**Actin, cytoplasmic 2 (Actg1) in Mus musculus (entries 1 to 184 of 368)**

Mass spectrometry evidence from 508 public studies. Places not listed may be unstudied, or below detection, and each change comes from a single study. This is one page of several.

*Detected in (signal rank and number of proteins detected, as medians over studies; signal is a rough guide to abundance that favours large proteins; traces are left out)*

• anterior presomitic mesoderm	rank 1 of 7500 (1 study)
• somites	rank 1 of 7500 (1 study)
• posterior presomitic mesoderm	rank 1 of 7400 (1 study)
• small intestine	rank 1 of 6900 (1 study)
• cytotoxic T cells	rank 1 of 6600 (5 studies, 1 to 280)
• distal colon	rank 1 of 6000 (1 study)
• preosteoclasts	rank 1 of 5600 (1 study)
• neocortex	rank 1 of 5100 (1 study)
• gastruloids	rank 1 of 5000 (1 study)
• bone marrow-derived macrophages	rank 1 of 4900 (6 studies, 1 to 73)
• kidney medullary cells	rank 1 of 4200 (1 study)
• bone marrow monocytes	rank 1 of 4100 (1 study)
• liver endothelial cells	rank 1 of 4100 (1 study)
• reprogrammed hepatocytes	rank 1 of 3800 (1 study)
• cortico-hippocampal neurons	rank 1 of 3800 (1 study)
• GT1-7 cells	rank 1 of 3700 (1 study)
• podocytes	rank 1 of 3500 (1 study)
• osteoclasts	rank 1 of 3400 (1 study)
• spleen T cells	rank 1 of 3300 (1 study)
• pulmonary artery smooth muscle cells	rank 1 of 2200 (1 study)
• kidney abscess (Mus musculus with Staphylococcus aureus)	rank 1 of 2100 (1 study)
• kidney (Mus musculus with Mouse kidney parvovirus)	rank 1 of 2100 (1 study)
• motor cortex	rank 1 of 2100 (1 study)
• renal proximal tubule cells	rank 1 of 2000 (1 study)
• TtT/GF cells	rank 1 of 2000 (1 study)
• RIL-175 cells	rank 1 of 1900 (1 study)
• dorsal root ganglion macrophages	rank 1 of 1900 (1 study)
• spermatogonia	rank 2 of 7300 (1 study)
• proximal colon	rank 2 of 5900 (1 study)
• head	rank 2 of 5800 (1 study)
• calvarial osteoblasts	rank 2 of 4800 (1 study)
• peritoneal exudate cells	rank 2 of 4700 (1 study)
• cortical astrocytes	rank 1 of 1200 (1 study)
• retinal progenitor cells	rank 2 of 4700 (1 study)
• intestinal organoids	rank 2 of 4600 (3 studies, 1 to 73)
• primary myoblasts	rank 2 of 4100 (1 study)
• glomerular endothelial cells	rank 2 of 4000 (1 study)
• NCU10K cells	rank 2 of 3600 (1 study)
• mesangial cells	rank 2 of 3500 (1 study)
• hippocampal graft (Homo sapiens with Mus musculus)	rank 3 of 7600 (1 study)
• C2C12 cells	rank 3 of 7200 (1 study)
• Th2 cells	rank 3 of 7100 (1 study)
• naive CD4+ T cells	rank 2 of 3100 (3 studies, 1 to 2)
• neural progenitor cells	rank 2 of 4600 (2 studies, 1 to 4)
• abscess interface (Mus musculus with Staphylococcus aureus)	rank 2 of 2200 (1 study)
• ovary	rank 4 of 7900 (1 study)
• cecum	rank 3 of 4200 (1 study)
• Pfa1 cells	rank 3 of 4100 (1 study)
• mixed forebrain culture	rank 3 of 3300 (1 study)
• hippocampus	rank 3 of 3300 (21 studies, middle half 2 to 64)
• thymus	rank 4 of 5700 (2 studies, 1 to 7)
• testis	rank 5 of 8400 (3 studies, 4 to 1000)
• MEF cells	rank 4 of 5100 (1 study)
• pancreatic cancer organoids	rank 4 of 5100 (1 study)
• hippocampal neurons	rank 5 of 8000 (1 study)
• colon (Mus musculus with Citrobacter rodentium)	rank 4 of 4700 (1 study)
• Purkinje cells	rank 3 of 2600 (1 study)
• CD8+ T cells	rank 4 of 4500 (11 studies, middle half 2 to 14)
• hepatocellular carcinoma tumor	rank 2 of 1100 (1 study)
• cortical cultures	rank 2 of 1100 (1 study)
• brain	rank 4 of 3900 (18 studies, middle half 3 to 32)
• E0771 cells	rank 5 of 6000 (1 study)
• back skin	rank 4 of 3600 (1 study)
• intestinal epithelial cells	rank 6 of 7300 (1 study)
• kidney cortex	rank 3 of 1800 (1 study)
• hippocampal slice culture	rank 3 of 1800 (1 study)
• blastocyst	rank 4 of 3100 (4 studies, 1 to 54)
• bEnd.3 cells	rank 6 of 5300 (2 studies, 1 to 10)
• suprachiasmatic nucleus	rank 3 of 1500 (1 study)
• caudate putamen	rank 3 of 1500 (1 study)
• kidney	rank 5 of 4000 (12 studies, middle half 3 to 30)
• circle of Willis	rank 5 of 4000 (1 study)
• lung	rank 5 of 3900 (9 studies, middle half 2 to 9)
• fibroblasts	rank 6 of 6400 (2 studies, 1 to 12)
• cerebral cortex	rank 6 of 5000 (9 studies, middle half 2 to 500)
• spinal cord stem cell cultures	rank 6 of 4900 (1 study)
• peritoneal mast cells	rank 6 of 4700 (1 study)
• hypothalamus	rank 4 of 1900 (3 studies, 3 to 150)
• spermatocytes	rank 8 of 7000 (1 study)
• astrocytes	rank 8 of 6400 (2 studies, 3 to 13)
• forepaw	rank 6 of 3500 (1 study)
• thalamus	rank 4 of 1500 (1 study)
• medial forebrain bundle	rank 4 of 1500 (1 study)
• ventral mesencephalon	rank 4 of 1500 (1 study)
• bone marrow stromal cells	rank 3 of 800 (1 study)
• full-grown oocytes	rank 5 of 2200 (1 study)
• round spermatids	rank 8 of 6100 (2 studies, 8 to 9)
• striatum	rank 5 of 2000 (7 studies, 2 to 700)
• cochlea	rank 4 of 1300 (1 study)
• dentate gyrus	rank 8 of 4700 (1 study)
• spleen	rank 10 of 7100 (6 studies, 1 to 6000)
• embryonic stem cells	rank 8 of 4900 (18 studies, middle half 5 to 34)
• ileum	rank 5 of 1600 (3 studies, 1 to 17)
• cortical GFP-negative cells	rank 8 of 3900 (2 studies, 2 to 14)
• liver-recruited macrophages	rank 9 of 4600 (1 study)
• cortical neurons	rank 11 of 5500 (7 studies, 2 to 4500)
• ileum (Mus musculus with Schistosoma mansoni)	rank 5 of 1100 (1 study)
• PMJ2-R cells	rank 3 of 370 (1 study)
• embryonic cerebral cortex	rank 12 of 6200 (2 studies, 3 to 22)
• forebrain	rank 12 of 4700 (2 studies, 1 to 22)
• bone marrow	rank 7 of 1700 (2 studies, 6 to 8)
• adipose tissue	rank 14 of 6500 (1 study)
• bone marrow myeloid cells	rank 3 of 300 (1 study)
• 2-cell embryo	rank 8 of 1800 (2 studies, 7 to 8)
• cecal submucosal edema	rank 8 of 2100 (1 study)
• germinal vesicle oocytes	rank 7 of 1600 (1 study)
• IMG microglial cells	rank 17 of 7700 (2 studies, 2 to 32)
• metaphase II oocytes	rank 8 of 1600 (1 study)
• cortex	rank 10 of 2500 (3 studies, 3 to 21)
• morula	rank 10 of 2400 (4 studies, 10 to 75)
• 1-cell embryo	rank 10 of 2000 (2 studies, 9 to 10)
• colon contents	rank 1 of 21 (1 study)
• prostate	rank 12 of 3100 (2 studies, 1 to 24)
• 8-cell embryo	rank 10 of 1900 (4 studies, 7 to 73)
• nucleus pulposus	rank 15 of 4300 (1 study)
• CD4+ T cells	rank 19 of 5900 (8 studies, middle half 2 to 640)
• 4-cell embryo	rank 10 of 1700 (4 studies, 9 to 68)
• NIH-3T3 cells	rank 12 of 2100 (6 studies, 1 to 170)
• cortical projection neurons	rank 10 of 1400 (1 study)
• colon	rank 17 of 3400 (7 studies, 1 to 5200)
• leukemia stem cells	rank 24 of 6100 (2 studies, 4 to 43)
• primary neurons	rank 22 of 5000 (2 studies, 2 to 41)
• retina	rank 19 of 2100 (5 studies, 9 to 450)
• 3T3-L1 adipocytes	rank 27 of 3000 (1 study)
• brown adipose tissue	rank 30 of 3300 (5 studies, 22 to 54)
• spinal cord macrophages	rank 50 of 8400 (1 study)
• gonadal white adipose tissue	rank 18 of 1000 (1 study)
• oocytes	rank 34 of 3600 (4 studies, 8 to 80)
• embryonic heart ventricle	rank 13 of 500 (1 study)
• bronchoalveolar lavage fluid	rank 21 of 1100 (3 studies, 17 to 24)
• AML12 cells	rank 48 of 5600 (2 studies, 36 to 61)
• MII oocytes	rank 47 of 5200 (3 studies, 7 to 75)
• corpus callosum	rank 52 of 5100 (2 studies, 33 to 71)
• neural stem cells	rank 62 of 6500 (2 studies, 1 to 120)
• cortical neurons (Mus musculus with West Nile virus)	rank 54 of 4800 (1 study)
• synovial fluid	rank 35 of 2000 (1 study)
• nucleus accumbens	rank 46 of 3400 (2 studies, 2 to 91)
• oocytes and preimplantation embryos	rank 43 of 2600 (1 study)
• late 1-cell embryo	rank 62 of 5200 (2 studies, 48 to 75)
• late 2-cell embryo	rank 62 of 5200 (2 studies, 49 to 75)
• liver	rank 64 of 5000 (36 studies, middle half 24 to 620)
• iKras PDAC cells	rank 72 of 5100 (1 study)
• frontal cortex	rank 66 of 4200 (1 study)
• sciatic nerve	rank 89 of 7000 (3 studies, 88 to 360)
• pancreas	rank 34 of 720 (4 studies, 16 to 140)
• bone marrow-derived dendritic cells	rank 75 of 3200 (1 study)
• right atrium	rank 100 of 5500 (1 study)
• thoracic aorta	rank 120 of 7900 (1 study)
• feces (Mus musculus with microbial community)	rank 21 of 170 (1 study)
• colon epithelial cells	rank 110 of 3900 (2 studies, 5 to 210)
• left atrium	rank 130 of 5500 (1 study)
• embryo	rank 130 of 5400 (2 studies, 1 to 260)
• efferent mesenteric lymph	rank 34 of 350 (1 study)
• T cells	rank 120 of 4000 (3 studies, 6 to 1900)
• oral lavage	rank 28 of 200 (1 study)
• microglia	rank 170 of 6500 (6 studies, 1 to 1200)
• MutuDC cells	rank 190 of 6400 (1 study)
• Hepa 1-6 cells	rank 170 of 4500 (1 study)
• skeletal muscle fibers	rank 110 of 1700 (2 studies, 35 to 180)
• immortalized bone marrow-derived macrophages	rank 160 of 3200 (2 studies, 140 to 190)
• cerebrospinal fluid	rank 77 of 710 (5 studies, 20 to 590)
• afferent mesenteric lymph	rank 54 of 330 (1 study)
• feces (microbial community with Mus musculus)	rank 82 of 680 (1 study)
• heart	rank 200 of 4200 (14 studies, middle half 160 to 950)
• olfactory bulb	rank 180 of 3200 (2 studies, 46 to 320)
• lung fibroblasts	rank 280 of 7100 (1 study)
• preCFU-E bone marrow progenitors	rank 230 of 4400 (1 study)
• cardiomyocytes	rank 160 of 1800 (3 studies, 57 to 3300)
• medial prefrontal cortex	rank 190 of 2400 (1 study)
• CLU177 cells	rank 260 of 4100 (1 study)
• cultured microglia	rank 340 of 7000 (1 study)
• cerebellum	rank 230 of 3200 (4 studies, 4 to 2900)
• alveolar macrophages	rank 270 of 4000 (1 study)
• embryonic fibroblasts	rank 360 of 6400 (17 studies, middle half 2 to 680)
• natural killer cells	rank 300 of 4600 (2 studies, 2 to 600)
• pancreatic islets	rank 330 of 5500 (5 studies, 3 to 560)
• Hoxb8-derived macrophages	rank 330 of 5100 (2 studies, 59 to 610)
• right ventricle	rank 350 of 5000 (2 studies, 230 to 470)
• heart left ventricle	rank 250 of 2200 (4 studies, 120 to 1200)
• left ventricle	rank 390 of 4900 (2 studies, 320 to 460)
• LSK hematopoietic stem and progenitor cells	rank 240 of 1500 (1 study)
• hepatocytes	rank 450 of 5300 (4 studies, 10 to 910)
• Th17 cells	rank 360 of 3100 (1 study)
• mIMCD-3 cells	rank 440 of 4700 (1 study)